== Rattus norvegicus Gyg1 (Glycogenin-1) ==

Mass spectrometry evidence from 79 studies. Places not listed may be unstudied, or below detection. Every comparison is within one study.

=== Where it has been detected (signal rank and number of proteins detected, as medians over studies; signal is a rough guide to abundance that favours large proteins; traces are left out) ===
- primitive heart tube | no. 310 of 7100 (1 study)
- skeletal muscle | no. 220 of 2600 (2 studies, 200 to 240)
- cardiomyocytes | no. 340 of 4000 (3 studies, 170 to 420)
- muscle | no. 220 of 1400 (1 study)
- atrial cardiomyocytes | no. 400 of 4400 (1 study)
- lung | no. 500 of 5100 (3 studies, 470 to 880)
- left ventricle | no. 550 of 5400 (1 study)
- NR8383 cells | no. 640 of 6000 (1 study)
- left atrium | no. 640 of 5600 (1 study)
- right atrium | no. 660 of 5700 (1 study)
- right ventricle | no. 520 of 3200 (2 studies, 350 to 680)
- heart left ventricle | no. 530 of 3300 (5 studies, 380 to 600)
- gastrocnemius muscle | no. 200 of 400 (1 study)
- heart ventricle | no. 480 of 2100 (1 study)
- plantaris muscle | no. 350 of 1100 (1 study)
- heart | no. 480 of 2100 (13 studies, middle half 380 to 520)
- trigeminal ganglion | no. 800 of 4800 (1 study)
- cerebellar white matter | no. 870 of 4900 (1 study)
- tibialis anterior muscle | no. 320 of 640 (1 study)
- thymus | no. 860 of 3800 (1 study)
- spinal cord | no. 1300 of 5500 (4 studies, 960 to 3700)
- spleen | no. 920 of 2600 (1 study)
- cerebellum molecular layer | no. 1300 of 5100 (1 study)
- cardiac fibroblasts | no. 1000 of 2800 (1 study)
- PC12 cells | no. 1100 of 2900 (2 studies, 990 to 1200)
- submandibular gland | no. 1700 of 4700 (1 study)
- liver | no. 1500 of 3700 (7 studies, 1100 to 2500)
- medial amygdala | no. 1600 of 4500 (1 study)
- cultured neuronal cells | no. 2000 of 6300 (1 study)
- brain | no. 1500 of 2800 (5 studies, 1200 to 2100)
- bone marrow mesenchymal stromal cells | no. 2400 of 7300 (1 study)
- prostate | no. 1700 of 3900 (1 study)
- oligodendrocyte precursor cells | no. 1700 of 3400 (1 study)
- hippocampus | no. 2000 of 4800 (7 studies, 1300 to 2700)
- visual cortex | no. 1300 of 1900 (1 study)
- kidney | no. 1900 of 4000 (4 studies, 1500 to 2700)
- INS-1E cells | no. 3200 of 10000 (1 study)
- lateral septum | no. 2000 of 3800 (1 study)
- INS-1 cells | no. 2400 of 5000 (1 study)
- testis | no. 2300 of 4200 (2 studies, 1700 to 3000)
- astrocytes | no. 2200 of 3700 (1 study)
- heart primordium | no. 3100 of 7200 (1 study)
- medial prefrontal cortex | no. 2500 of 4500 (1 study)
- neocortex | no. 2200 of 3300 (1 study)
- frontal cortex | no. 2900 of 5800 (2 studies, 2100 to 3800)
- kidney tubules | no. 3100 of 5900 (1 study)
- cerebral cortex | no. 2500 of 3900 (1 study)
- cortical neurons | no. 3000 of 4700 (1 study)
- glomerulus | no. 3500 of 6200 (1 study)
- neurointermediate lobe of pituitary | no. 3900 of 7400 (2 studies, 3700 to 4100)

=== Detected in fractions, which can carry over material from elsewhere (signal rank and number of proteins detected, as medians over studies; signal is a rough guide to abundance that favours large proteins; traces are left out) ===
- liver, microsomes | no. 530 of 5400 (1 study)
- hippocampus, synaptoneurosomes | no. 860 of 3800 (1 study)
- INS-1E cells, cytoplasm | no. 1200 of 6800 (1 study)

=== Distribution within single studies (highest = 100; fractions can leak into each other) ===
- skeletal muscle 100, heart 43, lung 25, brain 9, down to testis 3
- skeletal muscle 100, lung 20, kidney 6, testis 4
- tumor cell spheroids 100, angiotumoroids 47, microvascular fragment spheroids 26
- fractions of INS-1E cells: cytoplasm 100, whole 24, nucleus 2, membranes 2

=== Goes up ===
- angiotumoroid (tumor cells plus microvascular fragments) vs microvascular fragment spheroid [angiotumoroids of primary rat breast tumor cells co-cultured with adipose-derived microvascular fragments in low-attachment culture vs spheroids of rat adipose-derived microvascular fragments grown in low-attachment culture]: 1.8x (n=4)
- MCAO with 14 days reperfusion vs sham [right cerebral cortex of adult rats]: 2x (n=4)
- 15 days vs day of myocardial infarction, untreated [heart tissue of rats]: 2x (n=3)
- 1 day of differentiation vs undifferentiated myoblasts [membrane-enriched fraction of rat L6 myoblast cell line differentiated into myotubes]: 2x (n=3)
- 3 days of differentiation vs undifferentiated myoblasts [membrane-enriched fraction of rat L6 myoblast cell line differentiated into myotubes]: 3.8x (n=3)
- 7-day myotubes vs undifferentiated myoblasts [membrane-enriched fraction of rat L6 myoblast cell line differentiated into myotubes]: 7.3x (n=3)
- ZSF1 obese HFpEF vs WKY control [liver of rats]: 1.6x (n=5)

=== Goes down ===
- angiotumoroid (tumor cells plus microvascular fragments) vs tumor cell spheroid [angiotumoroids of primary rat breast tumor cells co-cultured with adipose-derived microvascular fragments in low-attachment culture vs spheroids of primary rat breast tumor cells grown in low-attachment culture]: 2.1x (n=4)
- Tbx18 transduction vs GFP transduction [neonatal rat ventricular myocytes in culture]: 1.4x (n=5)

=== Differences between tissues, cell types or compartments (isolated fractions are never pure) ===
- cardiac fibroblasts vs cardiomyocytes [Rattus norvegicus]: 3.9x lower (n=3)
- defect callus with scaffold vs contralateral bone, diabetic rats, 21 days [femoral bone tissue of rats]: 1.3x higher (n=4)
- cytoplasm vs total lysate [Rattus norvegicus INS-1E cells]: 3.2x higher (n=3)
- membrane fraction vs total lysate [Rattus norvegicus INS-1E cells]: 19x lower (n=3)
- nucleus vs total lysate [Rattus norvegicus INS-1E cells]: 10x lower (n=3)
- kidney vs lung [Rattus norvegicus]: 5x lower (n=8, technical repeats)
- lung vs kidney [Rattus norvegicus]: 2.9x higher (n=4)
- skeletal muscle vs liver, both fresh frozen [Rattus norvegicus]: 26x higher (n=4)
- skeletal muscle vs heart [Rattus norvegicus]: 2.7x higher (n=8, technical repeats)
- leg muscle vs kidney [Rattus norvegicus]: 17x higher (n=4)
- testis vs kidney [Rattus norvegicus]: 1.7x lower (n=4)